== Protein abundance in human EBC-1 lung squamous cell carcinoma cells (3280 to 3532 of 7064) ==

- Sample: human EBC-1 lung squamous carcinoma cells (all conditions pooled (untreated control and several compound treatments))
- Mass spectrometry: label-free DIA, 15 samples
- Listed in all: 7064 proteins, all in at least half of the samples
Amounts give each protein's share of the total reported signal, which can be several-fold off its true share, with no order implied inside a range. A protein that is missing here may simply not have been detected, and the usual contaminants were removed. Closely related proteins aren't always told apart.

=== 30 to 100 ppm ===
gene	accession	protein
A0A7S5C3L2	A0A7S5C3L2	IGH c3262_heavy_IGHV5-51_IGHD6-13_IGHJ6
AAMDC	Q9H7C9	Mth938 domain-containing protein
ABCF3	Q9NUQ8	ATP-binding cassette sub-family F member 3
ABHD12	Q8N2K0	Lysophosphatidylserine lipase ABHD12
ACOT8	O14734	Acyl-coenzyme A thioesterase 8
ACSF2	Q96CM8	Medium-chain acyl-CoA ligase ACSF2, mitochondrial
ACTR10	Q9NZ32	Actin-related protein 10
AGL	P35573	Glycogen debranching enzyme
AGO2	Q9UKV8	Protein argonaute-2
AHNAK2	Q8IVF2	Protein AHNAK2
AKAP9	Q99996	A-kinase anchor protein 9
ALDH5A1	P51649	Succinate-semialdehyde dehydrogenase, mitochondrial
ALG2	Q9H553	Alpha-1,3/1,6-mannosyltransferase ALG2
ANAPC1	Q9H1A4	Anaphase-promoting complex subunit 1
ANK3	Q12955	Ankyrin-3
AP3M1	Q9Y2T2	AP-3 complex subunit mu-1
ARFIP2	P53365	Arfaptin-2
ARID1B	Q8NFD5	AT-rich interactive domain-containing protein 1B
ARL2	P36404	ADP-ribosylation factor-like protein 2
ARL8B	Q9NVJ2	ADP-ribosylation factor-like protein 8B
ASAP1	Q9ULH1	Arf-GAP with SH3 domain, ANK repeat and PH domain-containing protein 1
ASCC2	Q9H1I8	Activating signal cointegrator 1 complex subunit 2
ASS1	P00966	Argininosuccinate synthase
ATG9A	Q7Z3C6	Autophagy-related protein 9A
ATP5MJ	P56378	ATP synthase F(0) complex subunit j, mitochondrial
ATP6V1D	Q9Y5K8	V-type proton ATPase subunit D
ATRIP	Q8WXE1	ATR-interacting protein
B4E1L5	B4E1L5	cDNA FLJ51601, highly similar to Interferon-induced guanylate-binding protein 1
BAD	Q92934	Bcl2-associated agonist of cell death
BBLN	Q9BUW7	Bublin coiled-coil protein
BCS1L	Q9Y276	Mitochondrial chaperone BCS1
BMS1	Q14692	Ribosome biogenesis protein BMS1 homolog
BSDC1	Q9NW68	BSD domain-containing protein 1
C12orf57	Q99622	Protein C10
C2CD5	Q86YS7	C2 domain-containing protein 5
CAMSAP3	Q9P1Y5	Calmodulin-regulated spectrin-associated protein 3
CASK	O14936	Peripheral plasma membrane protein CASK
CASP2	P42575	Caspase-2
CASP4	P49662	Caspase-4
CC2D1A	Q6P1N0	Coiled-coil and C2 domain-containing protein 1A
CCDC71L	Q8N9Z2	Coiled-coil domain-containing protein 71L
CCDC93	Q567U6	Coiled-coil domain-containing protein 93
CD55	P08174	Complement decay-accelerating factor
CD58	P19256	Lymphocyte function-associated antigen 3
CDC73	Q6P1J9	Parafibromin
CDK11B	P21127	Cyclin-dependent kinase 11B
CDK2AP1	O14519	Cyclin-dependent kinase 2-associated protein 1
CEP41	Q9BYV8	Centrosomal protein of 41 kDa
CFAP298	P57076	Cilia- and flagella-associated protein 298
CLASP1	Q7Z460	CLIP-associating protein 1
CLIP2	Q9UDT6	CAP-Gly domain-containing linker protein 2
COA7	Q96BR5	Cytochrome c oxidase assembly factor 7
COG7	P83436	Conserved oligomeric Golgi complex subunit 7
COMMD8	Q9NX08	COMM domain-containing protein 8
CPSF3	Q9UKF6	Cleavage and polyadenylation specificity factor subunit 3
CWC25	Q9NXE8	Pre-mRNA-splicing factor CWC25 homolog
CYB5R1	Q9UHQ9	NADH-cytochrome b5 reductase 1
DAP3	P51398	Small ribosomal subunit protein mS29
DAXX	Q9UER7	Death domain-associated protein 6
DCAF7	P61962	DDB1- and CUL4-associated factor 7
DDX10	Q13206	Probable ATP-dependent RNA helicase DDX10
DDX28	Q9NUL7	Probable ATP-dependent RNA helicase DDX28
DDX41	Q9UJV9	Probable ATP-dependent RNA helicase DDX41
DDX50	Q9BQ39	ATP-dependent RNA helicase DDX50
DERA	Q9Y315	Deoxyribose-phosphate aldolase
DIS3	Q9Y2L1	Exosome complex exonuclease RRP44
DLGAP4	Q9Y2H0	Disks large-associated protein 4
DNM1	Q05193	Dynamin-1
DOCK4	Q8N1I0	Dedicator of cytokinesis protein 4
DPH2	Q9BQC3	2-(3-amino-3-carboxypropyl)histidine synthase subunit 2
EEFSEC	P57772	Selenocysteine-specific elongation factor
ELOA	Q14241	Elongin-A
ENDOD1	O94919	Endonuclease domain-containing 1 protein
ENPP4	Q9Y6X5	Bis(5'-adenosyl)-triphosphatase ENPP4
ERGIC2	Q96RQ1	Endoplasmic reticulum-Golgi intermediate compartment protein 2
ETHE1	O95571	Persulfide dioxygenase ETHE1, mitochondrial
EXOC4	Q96A65	Exocyst complex component 4
EXOC7	Q9UPT5	Exocyst complex component 7
EXOSC2	Q13868	Exosome complex component RRP4
EXOSC9	Q06265	Exosome complex component RRP45
FAH	P16930	Fumarylacetoacetase
FAM114A1	Q8IWE2	Protein NOXP20
FAM32A	Q9Y421	Protein FAM32A
FBLIM1	Q8WUP2	Filamin-binding LIM protein 1
FECH	P22830	Ferrochelatase, mitochondrial
FLAD1	Q8NFF5	FAD synthase
FMNL1	O95466	Formin-like protein 1
FMR1	Q06787	Fragile X messenger ribonucleoprotein 1
FRG1	Q14331	Protein FRG1
FXN	Q16595	Frataxin, mitochondrial
GATAD2A	Q86YP4	Transcriptional repressor p66-alpha
GHITM	Q9H3K2	Growth hormone-inducible transmembrane protein
GMDS	O60547	GDP-mannose 4,6 dehydratase
GOLGA4	Q13439	Golgin subfamily A member 4
GOLIM4	O00461	Golgi integral membrane protein 4
GPAA1	O43292	GPI-anchor transamidase component GPAA1
GPAT3	Q53EU6	Glycerol-3-phosphate acyltransferase 3
GPC1	P35052	Glypican-1
GTF2A2	P52657	Transcription initiation factor IIA subunit 2
HDAC3	O15379	Histone deacetylase 3
HDAC7	Q8WUI4	Histone deacetylase 7
HDGFL3	Q9Y3E1	Hepatoma-derived growth factor-related protein 3
HELLS	Q9NRZ9	Lymphoid-specific helicase
HEXIM2	Q96MH2	Protein HEXIM2
HIBCH	Q6NVY1	3-hydroxyisobutyryl-CoA hydrolase, mitochondrial
HIP1R	O75146	Huntingtin-interacting protein 1-related protein
HLTF	Q14527	Helicase-like transcription factor
IFI35	P80217	Interferon-induced 35 kDa protein
IRAK4	Q9NWZ3	Interleukin-1 receptor-associated kinase 4
ITCH	Q96J02	E3 ubiquitin-protein ligase Itchy homolog
KDF1	Q8NAX2	Keratinocyte differentiation factor 1
KIAA1143	Q96AT1	Uncharacterized protein KIAA1143
KIAA2013	Q8IYS2	Uncharacterized protein KIAA2013
KLF16	Q9BXK1	Krueppel-like factor 16
KNTC1	P50748	Kinetochore-associated protein 1
LGALS8	O00214	Galectin-8
LIG1	P18858	DNA ligase 1
LMAN2L	Q9H0V9	VIP36-like protein
LRSAM1	Q6UWE0	E3 ubiquitin-protein ligase LRSAM1
LSM14B	Q9BX40	Protein LSM14 homolog B
LYRM4	Q9HD34	LYR motif-containing protein 4
MAK16	Q9BXY0	Protein MAK16 homolog
MAN1B1	Q9UKM7	Endoplasmic reticulum mannosyl-oligosaccharide 1,2-alpha-mannosidase
MAP7	Q14244	Ensconsin
MCMBP	Q9BTE3	Mini-chromosome maintenance complex-binding protein
MED28	Q9H204	Mediator of RNA polymerase II transcription subunit 28
METTL14	Q9HCE5	N(6)-adenosine-methyltransferase non-catalytic subunit METTL14
MFF	Q9GZY8	Mitochondrial fission factor
MIB1	Q86YT6	E3 ubiquitin-protein ligase MIB1
MIER1	Q8N108	Mesoderm induction early response protein 1
MINK1	Q8N4C8	Misshapen-like kinase 1
MISP	Q8IVT2	Mitotic interactor and substrate of PLK1
MLST8	Q9BVC4	Target of rapamycin complex subunit LST8
MLYCD	O95822	Malonyl-CoA decarboxylase, mitochondrial
MRPL20	Q9BYC9	Large ribosomal subunit protein bL20m
MRPL48	Q96GC5	Large ribosomal subunit protein mL48
MRPS17	Q9Y2R5	Small ribosomal subunit protein uS17m
MTR	Q99707	Methionine synthase
MUC4	Q99102	Mucin-4
MUT	A0A2S1PH20	Methylmalonyl-CoA mutase, mitochondrial
MYO1B	O43795	Unconventional myosin-Ib
NAA25	Q14CX7	N-alpha-acetyltransferase 25, NatB auxiliary subunit
NARS2	Q96I59	Asparaginyl-tRNA synthetase
NCAPG2	Q86XI2	Condensin-2 complex subunit G2
NDUFAF4	Q9P032	NADH dehydrogenase [ubiquinone] 1 alpha subcomplex assembly factor 4
NECTIN2	Q92692	Nectin-2
NIT1	Q86X76	Deaminated glutathione amidase
NOC4L	Q9BVI4	Nucleolar complex protein 4 homolog
NPEPL1	Q8NDH3	Probable aminopeptidase NPEPL1
NSL1	Q96IY1	Kinetochore-associated protein NSL1 homolog
NSMCE3	Q96MG7	Non-structural maintenance of chromosomes element 3 homolog
NSUN4	Q96CB9	5-cytosine rRNA methyltransferase NSUN4
NT5C	Q8TCD5	5'(3')-deoxyribonucleotidase, cytosolic type
NTPCR	Q9BSD7	Cancer-related nucleoside-triphosphatase
NUBPL	Q8TB37	Iron-sulfur cluster transfer protein NUBPL
NUP35	Q8NFH5	Nucleoporin NUP35
OGFOD1	Q8N543	Prolyl 3-hydroxylase OGFOD1
OSBPL3	Q9H4L5	Oxysterol-binding protein-related protein 3
OSBPL8	Q9BZF1	Oxysterol-binding protein-related protein 8
PARD3	Q8TEW0	Partitioning defective 3 homolog
PARD6B	Q9BYG5	Partitioning defective 6 homolog beta
PARP9	Q8IXQ6	Protein mono-ADP-ribosyltransferase PARP9
PARVA	Q9NVD7	Alpha-parvin
PATJ	Q8NI35	InaD-like protein
PATL1	Q86TB9	Protein PAT1 homolog 1
PBRM1	Q86U86	Protein polybromo-1
PDK3	Q15120	[Pyruvate dehydrogenase (acetyl-transferring)] kinase isozyme 3, mitochondrial
PEX11B	O96011	Peroxisomal membrane protein 11B
PLSCR1	O15162	Phospholipid scramblase 1
PM20D2	Q8IYS1	Xaa-Arg dipeptidase
POM121C	A8CG34	Nuclear envelope pore membrane protein POM 121C
POP4	O95707	Ribonuclease P protein subunit p29
PPP1R9A	Q9ULJ8	Neurabin-1
PRKD2	Q9BZL6	Serine/threonine-protein kinase D2
PSMG4	Q5JS54	Proteasome assembly chaperone 4
PTPRF	P10586	Receptor-type tyrosine-protein phosphatase F
PXDN	Q92626	Peroxidasin homolog
PXMP2	Q9NR77	Peroxisomal membrane protein 2
QKI	Q96PU8	KH domain-containing RNA-binding protein QKI
QSOX2	Q6ZRP7	Sulfhydryl oxidase 2
RABIF	P47224	Guanine nucleotide exchange factor MSS4
RAMAC	Q9BTL3	RNA guanine-N7 methyltransferase activating subunit
RBFOX2	O43251	RNA binding protein fox-1 homolog 2
RBM15	Q96T37	RNA-binding protein 15
RBM47	A0AV96	RNA-binding protein 47
RBMXL1	Q96E39	RNA binding motif protein, X-linked-like-1
RBPJ	Q06330	Recombining binding protein suppressor of hairless
RFC1	P35251	Replication factor C subunit 1
RHOT1	Q8IXI2	Mitochondrial Rho GTPase 1
RNF20	Q5VTR2	E3 ubiquitin-protein ligase BRE1A
RRM1	P23921	Ribonucleoside-diphosphate reductase large subunit
SAAL1	Q96ER3	Protein SAAL1
SBNO1	A3KN83	Protein strawberry notch homolog 1
SCFD1	Q8WVM8	Sec1 family domain-containing protein 1
SDF2L1	Q9HCN8	Stromal cell-derived factor 2-like protein 1
SEL1L	Q9UBV2	Protein sel-1 homolog 1
SEPTIN5	Q99719	Septin-5
SH2D4A	Q9H788	SH2 domain-containing protein 4A
SIRT6	Q8N6T7	NAD-dependent protein deacylase sirtuin-6
SKIC8	Q9GZS3	Superkiller complex protein 8
SLC7A11	Q9UPY5	Cystine/glutamate transporter
SMAD1	Q15797	Mothers against decapentaplegic homolog 1
SMAD4	Q13485	Mothers against decapentaplegic homolog 4
SMPD4	Q9NXE4	Sphingomyelin phosphodiesterase 4
SORL1	Q92673	Sortilin-related receptor
SP1	P08047	Transcription factor Sp1
STEAP1	Q9UHE8	STEAP1 protein
STK39	Q9UEW8	STE20/SPS1-related proline-alanine-rich protein kinase
STRN4	Q9NRL3	Striatin-4
STXBP1	P61764	Syntaxin-binding protein 1
SUN2	Q9UH99	SUN domain-containing protein 2
SWAP70	Q9UH65	Switch-associated protein 70
TACC1	O75410	Transforming acidic coiled-coil-containing protein 1
TBL2	Q9Y4P3	Transducin beta-like protein 2
TBL3	Q12788	Transducin beta-like protein 3
THAP11	Q96EK4	THAP domain-containing protein 11
TLK1	Q9UKI8	Serine/threonine-protein kinase tousled-like 1
TMEM192	Q8IY95	Transmembrane protein 192
TMEM30A	Q9NV96	Cell cycle control protein 50A
TMF1	P82094	TATA element modulatory factor
TMSB10	P63313	Thymosin beta-10
TONSL	Q96HA7	Tonsoku-like protein
TRAFD1	O14545	TRAF-type zinc finger domain-containing protein 1
TRAPPC5	Q8IUR0	Trafficking protein particle complex subunit 5
TRIAP1	O43715	TP53-regulated inhibitor of apoptosis 1
TRIM23	P36406	E3 ubiquitin-protein ligase TRIM23
TRIM27	P14373	Zinc finger protein RFP
TRIP4	Q15650	Activating signal cointegrator 1
TRRAP	Q9Y4A5	Transformation/transcription domain-associated protein
TSC22D2	O75157	TSC22 domain family protein 2
TSPO	P30536	Translocator protein
UBE2G2	P60604	Ubiquitin-conjugating enzyme E2 G2
UBE2R2	Q712K3	Ubiquitin-conjugating enzyme E2 R2
UHRF1	Q96T88	E3 ubiquitin-protein ligase UHRF1
UNC119B	A6NIH7	Protein unc-119 homolog B
VEZF1	Q14119	Vascular endothelial zinc finger 1
WASHC2C	Q9Y4E1	WASH complex subunit 2C
WASHC5	Q12768	WASH complex subunit 5
WASL	O00401	Actin nucleation-promoting factor WASL
WBP2	Q969T9	WW domain-binding protein 2
WDR26	Q9H7D7	WD repeat-containing protein 26
WDR48	Q8TAF3	WD repeat-containing protein 48
WFDC2	Q14508	WAP four-disulfide core domain protein 2
WIPI2	Q9Y4P8	WD repeat domain phosphoinositide-interacting protein 2
XPO6	Q96QU8	Exportin-6
XXYLT1	Q8NBI6	Xyloside xylosyltransferase 1
YTHDF2	Q9Y5A9	YTH domain-containing family protein 2
ZC3H4	Q9UPT8	Zinc finger CCCH domain-containing protein 4
ZC3HAV1	Q7Z2W4	Zinc finger CCCH-type antiviral protein 1
ZFYVE19	Q96K21	Abscission/NoCut checkpoint regulator
ZKSCAN8	Q15776	Zinc finger protein with KRAB and SCAN domains 8
ZNF24	P17028	Zinc finger protein 24
ZNF830	Q96NB3	Zinc finger protein 830